Chlorocebus sabaeus NEK1 (NIMA related kinase 1) [A0A0D9S233]

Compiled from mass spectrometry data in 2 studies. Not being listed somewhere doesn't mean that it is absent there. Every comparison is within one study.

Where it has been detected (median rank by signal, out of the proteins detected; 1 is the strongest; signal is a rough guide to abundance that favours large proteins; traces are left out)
- Vero E6 cells — #2200 of 4000 (1 study)
- Vero E6 cells (Chlorocebus sabaeus with Severe acute respiratory syndrome coronavirus 2) — #2700 of 4300 (1 study)
- COS-7 cells — #5300 of 7900 (1 study)